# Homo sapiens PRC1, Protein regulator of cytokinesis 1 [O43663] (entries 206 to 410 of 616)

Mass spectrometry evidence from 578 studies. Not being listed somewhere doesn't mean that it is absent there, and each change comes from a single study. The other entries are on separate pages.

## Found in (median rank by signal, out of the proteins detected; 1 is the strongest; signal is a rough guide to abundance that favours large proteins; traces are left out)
  OVCAR-3 cells | no. 3800 of 8700 (2 studies, 3100 to 4500)
  DAOY cells | no. 3400 of 7000 (1 study)
  LP-1 cells | no. 3700 of 8100 (1 study)
  A549-ACE2 cells (Homo sapiens with Severe acute respiratory syndrome coronavirus 2) | no. 3100 of 5700 (3 studies, 2000 to 3400)
  HFFF-TERT fibroblasts (Homo sapiens with Vaccinia virus) | no. 3400 of 6900 (2 studies, 3000 to 3900)
  SNU-387 cells | no. 3300 of 6300 (2 studies, 2600 to 4000)
  QBI-293 cells | no. 3400 of 7000 (1 study)
  HFFF-TERT fibroblasts (Homo sapiens with Human betaherpesvirus 5) | no. 3400 of 7000 (2 studies, 2500 to 4400)
  SW480 cells | no. 3400 of 6900 (7 studies, 1700 to 3700)
  testis | no. 3100 of 5700 (1 study)
  colon cancer cells | no. 3200 of 6100 (1 study)
  Jurkat cells | no. 3500 of 7100 (10 studies, middle half 2500 to 3900)
  colon goblet cells | no. 3400 of 6800 (1 study)
  SKOV3-IP1 cells | no. 3300 of 6300 (1 study)
  SUM159PT cells | no. 3200 of 6000 (4 studies, 1900 to 4100)
  HCC1937 cells | no. 2700 of 4100 (1 study)
  RH36 cells | no. 2700 of 4300 (1 study)
  placenta barrier model | no. 3600 of 7200 (1 study)
  SEM cells | no. 3800 of 8100 (1 study)
  OPM-2 cells | no. 3800 of 8100 (1 study)
  PNT1A cells | no. 3100 of 5300 (1 study)
  induced pluripotent stem cells | no. 3700 of 7800 (10 studies, middle half 3200 to 4200)
  NCI-H1975 cells | no. 3800 of 7900 (1 study)
  A1847 cells | no. 2800 of 4400 (1 study)
  blastocyst | no. 3200 of 5800 (1 study)
  cultured breast cell line | no. 3600 of 6900 (1 study)
  LM3 cells | no. 3100 of 5300 (1 study)
  AML cells | no. 3300 of 5800 (2 studies, 2400 to 4100)
  HK-2 cells (Homo sapiens with Severe acute respiratory syndrome coronavirus 2) | no. 2800 of 4300 (1 study)
  VCaP cells | no. 3400 of 6300 (2 studies, 2500 to 4300)
  MIA PaCa-2 cells | no. 3400 of 6100 (7 studies, 1800 to 5800)
  MM.1S cells | no. 3600 of 6800 (5 studies, 2400 to 4100)
  OCI-AML3 cells | no. 3100 of 5100 (2 studies, 2400 to 3800)
  EGI-1 cells | no. 3300 of 5800 (1 study)
  CaOV3 cells | no. 3100 of 5000 (1 study)
  CD4+ T cells | no. 3900 of 7700 (2 studies, 3700 to 4000)
  ERα-CALUX cells | no. 3000 of 4700 (1 study)
  bone marrow mesenchymal stem cells | no. 3700 of 7100 (1 study)
  MCF7 and T47D cells | no. 3800 of 7400 (1 study)
  iPSC-derived astrocytes (Homo sapiens with JC polyomavirus) | no. 3900 of 7600 (1 study)
  MDA-MB-468 cells | no. 3700 of 6700 (3 studies, 2200 to 3900)
  NT2-D1 cells | no. 3200 of 4800 (1 study)
  HMy2.C1R cells | no. 4000 of 7700 (1 study)
  SK-BR-3 cells | no. 3400 of 5700 (2 studies, 3200 to 3600)
  UT-7 cells | no. 3500 of 5900 (1 study)
  WM239A cells | no. 3900 of 7200 (1 study)
  iPSC-derived cardiomyocytes | no. 4200 of 8600 (2 studies, 3800 to 4700)
  Capan-2 cells | no. 3200 of 4900 (1 study)
  HEL92.1.7 cells | no. 3500 of 5800 (1 study)
  BJ-5ta cells | no. 3700 of 6400 (1 study)
  metastatic pancreatic ductal adenocarcinoma tumor | no. 3900 of 7000 (1 study)
  22Rv1 cells | no. 3500 of 5600 (4 studies, 2400 to 4500)
  MV4-11 cells | no. 4300 of 8400 (2 studies, 3600 to 4900)
  MCF10A cells | no. 4000 of 7400 (3 studies, 3500 to 4800)
  HepG2 cells | no. 4100 of 7700 (11 studies, middle half 2900 to 4800)
  renal proximal tubular epithelial cells (Homo sapiens with BK polyomavirus) | no. 4000 of 7500 (1 study)
  RS4;11 cells | no. 3600 of 5800 (1 study)
  proximal tubular epithelial cells | no. 3800 of 6400 (1 study)
  HCT-15 cells | no. 3500 of 5400 (1 study)
  A549-ACE2 cells (Homo sapiens with Severe acute respiratory syndrome-related coronavirus) | no. 3600 of 5700 (1 study)
  cancer-associated fibroblasts | no. 3900 of 6700 (2 studies, 2900 to 4900)
  TEX cells | no. 3900 of 6800 (1 study)
  kidney tubulointerstitium | no. 4000 of 6800 (1 study)
  PL-21 cells | no. 3600 of 5700 (1 study)
  N/TERT-1 keratinocytes | no. 4000 of 6900 (1 study)
  HFF-1 cells (Homo sapiens with Human betaherpesvirus 5) | no. 3400 of 5100 (1 study)
  SCaBER cells | no. 3500 of 5400 (1 study)
  cerebral organoids | no. 3600 of 5400 (3 studies, 2100 to 5000)
  H441 cells | no. 4300 of 7700 (2 studies, 4000 to 4600)
  pancreatic cancer cells | no. 4100 of 7000 (2 studies, 3300 to 4800)
  SW1990 cells | no. 4100 of 7000 (1 study)
  ARPE-19 cells | no. 4400 of 8300 (1 study)
  LNCaP cells | no. 4000 of 6700 (3 studies, 3600 to 4200)
  urothelial cells (Homo sapiens with BK polyomavirus) | no. 4300 of 7500 (1 study)
  H4 cells | no. 3600 of 5100 (1 study)
  A549 cells (Homo sapiens with Influenza B virus) | no. 3600 of 5300 (1 study)
  JeKo-1 cells | no. 3700 of 5500 (1 study)
  A375R cells | no. 3800 of 5600 (1 study)
  AsPC-1 cells | no. 4100 of 6700 (1 study)
  MM6 cells | no. 3900 of 5900 (1 study)
  SW620 cells | no. 4100 of 6800 (3 studies, 2400 to 4400)
  renal proximal tubular epithelial cells | no. 4400 of 7500 (1 study)
  medulloblastoma | no. 4600 of 8200 (1 study)
  RC-K8 cells | no. 4500 of 7800 (1 study)
  medulloblastoma tumor | no. 4700 of 8300 (1 study)
  A2780 cells | no. 4500 of 7600 (2 studies, 4400 to 4500)
  CD8+ CAR-T cells | no. 4100 of 6400 (1 study)
  fibroblasts (Homo sapiens with human cytomegalovirus) | no. 4200 of 6600 (1 study)
  germinal vesicle oocytes | no. 4000 of 6000 (1 study)
  GSC456 glioblastoma stem cells | no. 4400 of 7000 (1 study)
  glioma stem cells | no. 4900 of 8500 (2 studies, 3400 to 6400)
  cholangiocytes | no. 4600 of 7500 (1 study)
  prostate cancer organoids | no. 4400 of 7100 (1 study)
  OCI-AML5 cells | no. 4100 of 5900 (1 study)
  Ramos cells | no. 4300 of 6600 (3 studies, 2800 to 4500)
  urothelial cells | no. 4600 of 7500 (1 study)
  HCCLM3 cells | no. 4100 of 5800 (1 study)
  KG-1 cells | no. 4200 of 6000 (1 study)
  iPSC-derived macrophages | no. 5100 of 9100 (1 study)
  PC-3 cells | no. 4900 of 8300 (2 studies, 4200 to 5600)
  Mono-Mac-6 cells | no. 4100 of 6000 (1 study)
  iPSC-derived cardiac cells | no. 4600 of 6800 (1 study)
  PSN1 cells | no. 5600 of 8900 (1 study)
  melanoma cells | no. 5200 of 7400 (1 study)

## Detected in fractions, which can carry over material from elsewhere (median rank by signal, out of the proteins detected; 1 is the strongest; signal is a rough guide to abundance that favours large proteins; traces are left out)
  Jurkat cells, extracellular vesicles | no. 39 of 4600 (1 study)
  MOLM-14 cells, extracellular vesicles | no. 35 of 2800 (1 study)
  KE-37 cells, centrosomes | no. 110 of 3000 (1 study)
  HEK293T cells, lysosomes | no. 120 of 2700 (1 study)
  PLB-985 cells, extracellular vesicles (Homo sapiens with Aspergillus fumigatus) | no. 180 of 1500 (1 study)
  Man-13 embryonic stem cells, culture medium | no. 250 of 2300 (1 study)
  HIPEC cells, extracellular vesicles | no. 300 of 2200 (1 study)
  PLB-985 cells, extracellular vesicles | no. 260 of 1500 (1 study)
  HAP1 cells, nucleus | no. 380 of 2400 (1 study)
  HEK293 cells, chromatin | no. 560 of 4500 (1 study)
  fibroblasts, nucleus (Homo sapiens with Murine respirovirus) | no. 700 of 6600 (1 study)
  U2OS cells, nucleus | no. 380 of 1600 (1 study)
  K562 cells, lysosomes | no. 600 of 3700 (1 study)
  Huh7 cells, nucleus | no. 650 of 4200 (1 study)
  fibroblasts, nucleus | no. 840 of 6600 (1 study)
  DOK cells, migrasomes | no. 610 of 2300 (1 study)
  HIPEC cells, extracellular vesicles (Homo sapiens with Human betaherpesvirus 5) | no. 620 of 2300 (1 study)
  HEK293 cells, nucleoplasm | no. 870 of 3700 (2 studies, 790 to 950)
  BEAS-2B cells, nucleus | no. 870 of 3600 (1 study)
  H1299 cells, nuclear inclusions | no. 860 of 3300 (1 study)
  HEK293F cells, nucleus | no. 1100 of 5100 (1 study)
  RPE1 cells, chromatin | no. 1100 of 4600 (1 study)
  LAPC-4 cells, extracellular vesicles | no. 1300 of 5600 (1 study)
  fibroblasts, organelles | no. 1600 of 6700 (1 study)
  naive pluripotent stem cells, chromatin | no. 1600 of 5600 (1 study)
  fibroblasts, organelles (Homo sapiens with Murine respirovirus) | no. 1700 of 6700 (1 study)
  IMR-90 cells, insoluble fraction | no. 2000 of 7300 (1 study)
  glioblastoma cells, mitochondria-associated membranes | no. 2200 of 7500 (1 study)

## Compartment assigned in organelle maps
  nucleus | U2OS cells, NCI-H1568 cells, NCI-H1975 cells, NCI-H2009 cells, Flp-In 293 cells, HEK293 cells
  nucleosol | HCC827 cells, MCF7 cells, NCI-H322 cells

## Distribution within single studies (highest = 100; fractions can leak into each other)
  SUM149PT cells 100, BT-20 cells 99, MCF7 cells 78, HCC38 cells 68, down to HCC1419 cells 43
  BT-549 cells 100, HCC1599 cells 84, MDA-MB-231 cells 77, HCC1937 cells 74, down to MDA-MB-453 cells 31
  HT-29 cells 100, RKO cells 46, induced pluripotent stem cells 41
  ML-2 cells 100, U-937 cells 49, UT-7 cells 49, HEL92.1.7 cells 48, down to KG-1a cells 18
  RPMI-7951 cells 100, SK-MEL-1 cells 99, SH-4 cells 77, SK-MEL-3 cells 57, down to A375 cells 14
  SU.86.86 cells 100, COR-L24 cells 81, KYSE-270 cells 38, TT cells 31
  HuH-6 cells 100, PH5CH hepatocytes 98, Huh7 cells 90, Hep3B cells 71, down to SNU-182 cells 17
  LPS141 cells 100, NCI-H2030 cells 87, BLM cells 83, SK-MEL-2 cells 68, down to Jurkat cells 42
  H929 cells extracellular vesicles 100, U266 cells extracellular vesicles 66, MM.1S cells extracellular vesicles 17
  PANC-1 cells 100, HPAC cells 89, Panc 10.05 cells 70, MIA PaCa-2 cells 34, down to AsPC-1 cells 25
  Huh-6 cells 100, PH5CH cells 97, Huh7 cells 90, Hep3B cells 71, down to SNU-182 cells 17
  GIN31 cells 100, GIN8 cells 74, GIN28 cells 36, astrocytes 27
  GIN31 cells membranes 100, GIN8 cells membranes 69, GIN28 cells membranes 59, astrocytes membranes 35
  SK-OV-3 cells 100, JHOC-5 cells 92, CaOV3 cells 63, OVSAHO cells 48, down to KURAMOCHI cells 27
  fractions of neural stem cells: nucleus 100, whole 53, cytosol 29
  K562 cells 100, MOLM-16 cells 61, NOMO-1 cells 33
  fractions of MDA-MB-231 cells: blebbisomes 100, motile vesicles 75, large extracellular vesicles 21, small extracellular vesicles 3

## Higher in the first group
  human A375 melanoma cells; gemcitabine (20 nM, 24 h) vs untreated: 1.9-fold (n=3)
  primary B cells isolated from human peripheral blood and cultured; EBV infection (4 days) vs uninfected: 4.3-fold (n=3)
  primary B cells isolated from human peripheral blood and cultured; EBV infection (7 days) vs uninfected: 3.4-fold (n=3)
  primary B cells isolated from human peripheral blood and cultured; EBV infection (14 days) vs uninfected: 2.8-fold (n=3)
  human BT-549 breast cancer cells vs human MCF-10A breast epithelial cells; BT-549 triple-negative breast cancer cells vs non-tumorigenic MCF-10A cells: 7.4-fold (n=9)
  human cultured cells; cysteine vs untreated: 1.7-fold (n=3)
  FACS-sorted erythroid cells from in vitro differentiation of human CD34+ hematopoietic stem and progenitor cells; late basophilic stage vs proerythroblast/early basophilic stage: 1.9-fold (n=4)
  human fibroblast cells; Sendai virus (8 h) vs uninfected: 1.4-fold (n=2)
  human HCT116 colorectal cancer cells; BRG1 knockout after 8 months vs early time point: 1.4-fold (n=2)
  human HCT116 cells with dTAG-tagged Symplekin; dTAG ligand treatment vs untreated: 1.5-fold (n=4)
  human HCT-116 colon cancer cells; CB039 (24 h) vs DMSO: 1.6-fold (n=4)
  human HCT116 cells; indisulam (24 h) vs DMSO: 2-fold (n=6)
  crude chromatin fraction of human HEK293 cells; heat shock vs control: 2-fold (n=3)
  crude chromatin fraction of human HEK293 cells; heat shock followed by recovery vs control: 1.7-fold (n=3)
  human HEK293 cells; COX6B1 knockout vs wild type: 2.2-fold (n=3)
  human HEK293 cells; ATP5F1B knockout vs wild type: 1.7-fold (n=3)
  human HEK293 cells; SDHA knockout vs control: 1.6-fold (n=3)
  human HEK293 wild-type cells; hypoxia (1% O2, 1 week) vs normoxia (21% O2): 1.5-fold (n=3)
  human HEK293T cells; MLN4924 (2 µM, 24 h) vs DMSO: 2-fold (n=3)
  human HEK293T cells; chronic heat stress 39 °C for 1 day vs 37 °C, wild type: 1.5-fold (n=3)
  human HEK293T cells; chronic heat stress 39 °C for 1 day vs 37 °C, Hsp90α knockout: 1.8-fold (n=3)
  human HEK293T cells; chronic heat stress 39 °C for 4 days vs 37 °C, Hsp90α knockout: 1.5-fold (n=3)
  human HEK293T cells; MG132 vs DMSO in complete medium: 2-fold (n=4)
  human HEK293T cells; MLN4924 vs DMSO in complete medium: 1.9-fold (n=4)
  human HEK293T cells; MG132 vs DMSO in cysteine-free medium: 2.2-fold (n=4)
  human HEK293T cells; MLN4924 vs DMSO in cysteine-free medium: 1.8-fold (n=4)
  human hematopoietic stem cells cultured ex vivo; day 11 vs day 7 of culture: 4.5-fold (n=4)
  human Hep3B hepatoma cells with endogenous PNPLA3 (HiBiT-tagged); PNPLA3-I148M vs wild-type PNPLA3, both treated with oleic acid for 16 h: 1.4-fold (n=8)
  human HFF-1 foreskin fibroblasts; HCMV infection (48 h) vs mock, in wild-type cells: 3.8-fold (n=4)
  human HFF-1 foreskin fibroblasts; HCMV infection (72 h) vs mock, in wild-type cells: quantified only in WT HCMV 72h (n=4)
  human HFF-1 foreskin fibroblasts; HCMV infection (72 h) vs mock, in ZAP knockout cells: quantified only in KO HCMV 72h (n=4)
  human HT-1080 cells; NCGC-6782 (1 µM, 24 h) vs DMSO: 2-fold (n=4)
  human hTERT-RPE-1 cells synchronised with palbociclib; 6 h (S phase) vs 0 h after release from palbociclib arrest: 2-fold (n=2)
  human hTERT-RPE-1 cells synchronised with palbociclib; 10 h (G2) vs 0 h after release from palbociclib arrest: 3.5-fold (n=2)
  human hTERT-RPE-1 cells synchronised with palbociclib; 15 h (M/early G1) vs 0 h after release from palbociclib arrest: 4.6-fold (n=2)
  human IMR90 lung fibroblasts; 8 uM Bortezomib (4 h) vs untreated, proliferative cells: 1.5-fold (n=4)
  day-12 induced neurons derived from human H9 embryonic stem cells; ATG12 knockout vs wild type: 1.4-fold (n=3)
  human induced pluripotent stem cells 201B7 vs human dermal fibroblasts HDF1388 in culture; iPSC 201B7 vs parental dermal fibroblasts: 2.8-fold (n=3)
  small extracellular vesicles from the supernatant of human iPSC-derived astrocytes; JC polyomavirus infection (day 28) vs mock infection: quantified only in JCPyV D28 (n=4)
  human K562 cells separated by centrifugal elutriation; G2 phase vs G1 phase: 1.7-fold (n=3)
  human KGN granulosa tumor cells; PUM2 siRNA vs non-targeting siRNA: 2.2-fold (n=3)
  early-stage non-small cell lung cancer tumours; squamous cell carcinoma vs adenocarcinoma: 1.4-fold (n=32)
  early-stage non-small cell lung cancer tumours; large cell carcinoma vs adenocarcinoma: 1.5-fold (n=22)
  early-stage non-small cell lung cancer tumours; large cell neuroendocrine carcinoma vs adenocarcinoma: 2.1-fold (n=10)
  human MCF-7 breast cancer cells; Melbourne Medium vs conventional DMEM, both in 2D culture: 2-fold (n=4)
  human MCF7 breast cancer cells; long-term estrogen-deprived (LTED) vs parental, both serum-starved and unstimulated: 1.7-fold (n=3)
  human MCF7 breast cancer cells; tamoxifen-resistant (TAMR) vs parental, both serum-starved and unstimulated: 1.8-fold (n=3)
  human MDA-MB-231 breast cancer cells; actinomycin D (18 h) vs untreated: 1.6-fold (n=5)
  human MDA-MB-231 breast cancer cells; CX-5461 (18 h) vs untreated: 1.9-fold (n=5)
  human MDA-MB-231 breast cancer cells vs human MCF-10A breast epithelial cells; MDA-MB-231 triple-negative breast cancer cells vs non-tumorigenic MCF-10A cells: 7.5-fold (n=9)
  human MEL202 uveal melanoma cells with SF3B1 R625G mutation; talazoparib (50 nM, 48 h) vs DMSO: 1.9-fold (n=3)
  human MEL202 R625G-DEG (SF3B1 revertant, degron knock-in) uveal melanoma cells; talazoparib (50 nM, 48 h) vs DMSO: 1.3-fold (n=2)
  human OV231 ovarian cancer cells; wheldone (1 µM, 24 h) vs DMSO: 1.5-fold (n=3)
  human OV81.2 ovarian cancer cells; wheldone (1 µM, 24 h) vs DMSO: 1.9-fold (n=3)